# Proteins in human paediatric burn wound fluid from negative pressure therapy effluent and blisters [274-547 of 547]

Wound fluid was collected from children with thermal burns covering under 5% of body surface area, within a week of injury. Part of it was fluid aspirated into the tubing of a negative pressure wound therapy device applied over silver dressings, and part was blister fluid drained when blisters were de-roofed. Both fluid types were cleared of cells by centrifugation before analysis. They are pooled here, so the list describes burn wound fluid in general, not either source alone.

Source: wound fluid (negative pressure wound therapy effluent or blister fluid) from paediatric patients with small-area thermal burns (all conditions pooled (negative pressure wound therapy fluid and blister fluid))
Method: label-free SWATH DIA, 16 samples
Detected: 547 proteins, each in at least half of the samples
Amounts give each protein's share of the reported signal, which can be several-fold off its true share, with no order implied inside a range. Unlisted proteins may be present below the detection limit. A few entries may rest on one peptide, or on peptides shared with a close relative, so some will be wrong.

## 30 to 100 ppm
AHNAK2 – Protein AHNAK2
ANXA2 – Annexin A2
APOC2 – Apolipoprotein C-II
ARG1 – Arginase-1
ARHGDIB – Rho GDP-dissociation inhibitor 2
ARPC2 – Actin-related protein 2/3 complex subunit 2
BTD – Biotinidase
C4B – Complement C4-B
CALR – Calreticulin
CAP1 – Adenylyl cyclase-associated protein 1
CBR1 – Carbonyl reductase [NADPH] 1
CDH1 – Cadherin-1
CFHR1 – Complement factor H-related protein 1
CLIC1 – Chloride intracellular channel protein 1
COL1A2 – Collagen alpha-2(I) chain
COL6A1 – Collagen alpha-1(VI) chain
COL6A3 – Collagen alpha-3(VI) chain
CORO1A – Coronin-1A
DSC1 – Desmocollin-1
ELANE – Neutrophil elastase
F13B – Coagulation factor XIII B chain
FCN2 – Ficolin-2
FETUB – Fetuin-B
GLO1 – Lactoylglutathione lyase
GPI – Glucose-6-phosphate isomerase
H1-3 – Histone H1.3
H1-5 – Histone H1.5
H2AC18 – Histone H2A type 2-A
HBG1 – Hemoglobin subunit gamma-1
HEBP2 – Heme-binding protein 2
HGFAC – Hepatocyte growth factor activator serine protease
HSPA8 – Heat shock cognate 71 kDa protein
IGHV1-45 – Immunoglobulin heavy variable 1-45
IGHV4-28 – Immunoglobulin heavy variable 4-28
IGHV4-30-2 – Immunoglobulin heavy variable 4-30-2
IGHV4-38-2 – Immunoglobulin heavy variable 4-38-2
IGKV1-9 – Immunoglobulin kappa variable 1-9
IGKV1D-39 – Immunoglobulin kappa variable 1D-39
IGKV2-24 – Immunoglobulin kappa variable 2-24
IGKV6-21 – Immunoglobulin kappa variable 6-21
IGKV6D-21 – Immunoglobulin kappa variable 6D-21
IGLC7 – Immunoglobulin lambda constant 7
IVL – Involucrin
JUP – Junction plakoglobin
KLK10 – Kallikrein-10
KRT17 – Keratin, type I cytoskeletal 17
KRT6A – Keratin, type II cytoskeletal 6A
KRT6C – Keratin, type II cytoskeletal 6C
LYVE1 – Lymphatic vessel endothelial hyaluronic acid receptor 1
MDH1 – Malate dehydrogenase, cytoplasmic
MYL6 – Myosin light polypeptide 6
PFN1 – Profilin-1
PI16 – Peptidase inhibitor 16
PLS3 – Plastin-3
PREX1 – Phosphatidylinositol 3,4,5-trisphosphate-dependent Rac exchanger 1 protein
PROC – Vitamin K-dependent protein C
PSMA7 – Proteasome subunit alpha type-7
PSMB1 – Proteasome subunit beta type-1
PSMB6 – Proteasome subunit beta type-6
PVR – Poliovirus receptor
RAD23B – UV excision repair protein RAD23 homolog B
RPL12 – Large ribosomal subunit protein uL11
RPSA – Small ribosomal subunit protein uS2
S100A11 – Protein S100-A11
SAA2 – Serum amyloid A-2 protein
SBSN – Suprabasin
SERPINB4 – Serpin B4
SERPINB5 – Serpin B5
SHBG – Sex hormone-binding globulin
SOD3 – Extracellular superoxide dismutase [Cu-Zn]
SPP1 – Osteopontin
TALDO1 – Transaldolase
THBS1 – Thrombospondin-1
TIMP1 – Metalloproteinase inhibitor 1
TPM3 – Tropomyosin alpha-3 chain
TPM4 – Tropomyosin alpha-4 chain
TTN – Titin
TUBB4B – Tubulin beta-4B chain
TXN – Thioredoxin
UBA52 – Ubiquitin-ribosomal protein eL40 fusion protein
VASN – Vasorin
VCL – Vinculin
YWHAE – 14-3-3 protein epsilon
YWHAG – 14-3-3 protein gamma

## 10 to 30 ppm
ACTR2 – Actin-related protein 2
AGPAT1 – 1-acyl-sn-glycerol-3-phosphate acyltransferase alpha
APOF – Apolipoprotein F
ARF5 – ADP-ribosylation factor 5
ARPC3 – Actin-related protein 2/3 complex subunit 3
B2M – Beta-2-microglobulin
BLVRB – Flavin reductase (NADPH)
C4BPB – C4b-binding protein beta chain
CALM3 – Calmodulin-3
CALML5 – Calmodulin-like protein 5
CFHR4 – Complement factor H-related protein 4
CFL1 – Cofilin-1
CFP – Properdin
CRISP3 – Cysteine-rich secretory protein 3
CSTA – Cystatin-A
CTSB – Cathepsin B
CYCS – Cytochrome c
DDT – D-dopachrome decarboxylase
DSC3 – Desmocollin-3
EFEMP1 – EGF-containing fibulin-like extracellular matrix protein 1
FABP5 – Fatty acid-binding protein 5
FCGBP – IgGFc-binding protein
FGFBP1 – Fibroblast growth factor-binding protein 1
GGH – Gamma-glutamyl hydrolase
GMFG – Glia maturation factor gamma
GNB4 – Guanine nucleotide-binding protein subunit beta-4
GOT2 – Aspartate aminotransferase, mitochondrial
GPLD1 – Phosphatidylinositol-glycan-specific phospholipase D
GSR – Glutathione reductase, mitochondrial
H2AC6 – Histone H2A type 1-C
H2BC13 – Histone H2B type 1-L
H3-3A – Histone H3.3
HBG2 – Hemoglobin subunit gamma-2
HSPA1L – Heat shock 70 kDa protein 1-like
HSPA6 – Heat shock 70 kDa protein 6
HSPE1 – 10 kDa heat shock protein, mitochondrial
IGHV3-13 – Immunoglobulin heavy variable 3-13
IGHV3-7 – Immunoglobulin heavy variable 3-7
IGHV3-72 – Immunoglobulin heavy variable 3-72
IGHV3-73 – Immunoglobulin heavy variable 3-73
IGHV5-10-1 – Immunoglobulin heavy variable 5-10-1
IGKV1-6 – Immunoglobulin kappa variable 1-6
IGKV2D-28 – Immunoglobulin kappa variable 2D-28
IGKV2D-29 – Immunoglobulin kappa variable 2D-29
IGLV3-16 – Immunoglobulin lambda variable 3-16
IGLV7-43 – Immunoglobulin lambda variable 7-43
IGLV9-49 – Immunoglobulin lambda variable 9-49
KLK7 – Kallikrein-7
KRT4 – Keratin, type II cytoskeletal 4
LDHB – L-lactate dehydrogenase B chain
LGALS1 – Galectin-1
LMNB1 – Lamin-B1
LSM3 – U6 snRNA-associated Sm-like protein LSm3
MASP2 – Mannan-binding lectin serine protease 2
MBL2 – Mannose-binding protein C
MIF – Macrophage migration inhibitory factor
MMP8 – Neutrophil collagenase
MYH9 – Myosin-9
NCAM1 – Neural cell adhesion molecule 1
NME2 – Nucleoside diphosphate kinase B
NPHP3 – Nephrocystin-3
OGN – Mimecan
P0DOX4 – Immunoglobulin epsilon heavy chain
PDIA3 – Protein disulfide-isomerase A3
PGAM4 – Probable phosphoglycerate mutase 4
PI3 – Elafin
PLTP – Phospholipid transfer protein
PPBP – Platelet basic protein
PPIAL4A – Peptidyl-prolyl cis-trans isomerase A-like 4A
PRKCSH – Glucosidase 2 subunit beta
PROCR – Endothelial protein C receptor
PSMA4 – Proteasome subunit alpha type-4
PSMA5 – Proteasome subunit alpha type-5
PSMB5 – Proteasome subunit beta type-5
PYGL – Glycogen phosphorylase, liver form
QSOX1 – Sulfhydryl oxidase 1
RNASE4 – Ribonuclease 4
RNH1 – Ribonuclease inhibitor
RPL22 – Large ribosomal subunit protein eL22
RPS12 – Small ribosomal subunit protein eS12
S100A2 – Protein S100-A2
S100A4 – Protein S100-A4
SERPINA10 – Protein Z-dependent protease inhibitor
SERPINB12 – Serpin B12
SLPI – Antileukoproteinase
SSBP1 – Single-stranded DNA-binding protein, mitochondrial
TNXB – Tenascin-X
TUBA1C – Tubulin alpha-1C chain
TUBB – Tubulin beta chain
TXNDC17 – Thioredoxin domain-containing protein 17
VCP – Transitional endoplasmic reticulum ATPase
VNN1 – Pantetheinase
WDR1 – WD repeat-containing protein 1
YWHAB – 14-3-3 protein beta/alpha

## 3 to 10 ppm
ANXA1 – Annexin A1
ANXA2P2 – Putative annexin A2-like protein
APOC4 – Apolipoprotein C-IV
ATP6V1G1 – V-type proton ATPase subunit G 1
BRCA1 – Breast cancer type 1 susceptibility protein
CA2 – Carbonic anhydrase 2
CAPG – Macrophage-capping protein
CAPZB – F-actin-capping protein subunit beta
CAST – Calpastatin
CCT5 – T-complex protein 1 subunit epsilon
CHL1 – Neural cell adhesion molecule L1-like protein
COLEC11 – Collectin-11
DSC2 – Desmocollin-2
DSG1 – Desmoglein-1
DSG2 – Desmoglein-2
EBLN2 – Endogenous Bornavirus-like nucleoprotein 2
EIF5A2 – Eukaryotic translation initiation factor 5A-2
F5 – Coagulation factor V
FLG2 – Filaggrin-2
FSTL1 – Follistatin-related protein 1
GDI2 – Rab GDP dissociation inhibitor beta
GSS – Glutathione synthetase
H2BC12L – Histone H2B type F-S
HMGB2 – High mobility group protein B2
HNRNPA1 – Heterogeneous nuclear ribonucleoprotein A1
HNRNPA2B1 – Heterogeneous nuclear ribonucleoproteins A2/B1
HNRNPD – Heterogeneous nuclear ribonucleoprotein D0
HSPG2 – Basement membrane-specific heparan sulfate proteoglycan core protein
ICAM2 – Intercellular adhesion molecule 2
IGHV1-24 – Immunoglobulin heavy variable 1-24
IGHV3-20 – Immunoglobulin heavy variable 3-20
IGHV3-43D – Immunoglobulin heavy variable 3-43D
IGKV1-16 – Immunoglobulin kappa variable 1-16
IGKV1-8 – Immunoglobulin kappa variable 1-8
IGKV1D-12 – Immunoglobulin kappa variable 1D-12
IGKV1D-16 – Immunoglobulin kappa variable 1D-16
IGKV1D-8 – Immunoglobulin kappa variable 1D-8
IGLV2-18 – Immunoglobulin lambda variable 2-18
IQGAP1 – Ras GTPase-activating-like protein IQGAP1
KDM4C – Lysine-specific demethylase 4C
KPRP – Keratinocyte proline-rich protein
KRT6B – Keratin, type II cytoskeletal 6B
LSM8 – U6 snRNA-associated Sm-like protein LSm8
LYPD3 – Ly6/PLAUR domain-containing protein 3
MASP1 – Mannan-binding lectin serine protease 1
MDH2 – Malate dehydrogenase, mitochondrial
NPC2 – NPC intracellular cholesterol transporter 2
NPEPPS – Puromycin-sensitive aminopeptidase
OTUB1 – Ubiquitin thioesterase OTUB1
PF4V1 – Platelet factor 4 variant
PHGDH – D-3-phosphoglycerate dehydrogenase
PSMA1 – Proteasome subunit alpha type-1
PTMS – Parathymosin
RNASE1 – Ribonuclease pancreatic
RNASE2 – Non-secretory ribonuclease
RPLP2 – Large ribosomal subunit protein P2
S100A6 – Protein S100-A6
S100A7 – Protein S100-A7
S100P – Protein S100-P
SERPINB3 – Serpin B3
SH3BGRL3 – SH3 domain-binding glutamic acid-rich-like protein 3
SLC4A1 – Band 3 anion transport protein
SNRPD3 – Small nuclear ribonucleoprotein Sm D3
SPRR1A – Cornifin-A
TFRC – Transferrin receptor protein 1
TPD52 – Tumor protein D52
TPT1 – Translationally-controlled tumor protein
TTC17 – Tetratricopeptide repeat protein 17
TYMP – Thymidine phosphorylase
YWHAQ – 14-3-3 protein theta

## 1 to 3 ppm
ABCC3 – ATP-binding cassette sub-family C member 3
ADIPOQ – Adiponectin
ALAD – Delta-aminolevulinic acid dehydratase
ARPC5 – Actin-related protein 2/3 complex subunit 5
CAMP – Cathelicidin antimicrobial peptide
CKMT1A – Creatine kinase U-type, mitochondrial
CTSV – Cathepsin L2
F9 – Coagulation factor IX
FAM180A – Protein FAM180A
IDH1 – Isocitrate dehydrogenase [NADP] cytoplasmic
IGHV1-46 – Immunoglobulin heavy variable 1-46
IGHV1-69D – Immunoglobulin heavy variable 1-69D
IGLV4-69 – Immunoglobulin lambda variable 4-69
LCAT – Phosphatidylcholine-sterol acyltransferase
NDRG1 – Protein NDRG1
PEPD – Xaa-Pro dipeptidase
PGD – 6-phosphogluconate dehydrogenase, decarboxylating
PLIN3 – Perilipin-3
PSMA6 – Proteasome subunit alpha type-6
PSMB9 – Proteasome subunit beta type-9
TLN1 – Talin-1

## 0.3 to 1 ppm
BASP1 – Brain acid soluble protein 1
CD163 – Scavenger receptor cysteine-rich type 1 protein M130
PRDX5 – Peroxiredoxin-5, mitochondrial
S100A7A – Protein S100-A7A
SERPINA12 – Serpin A12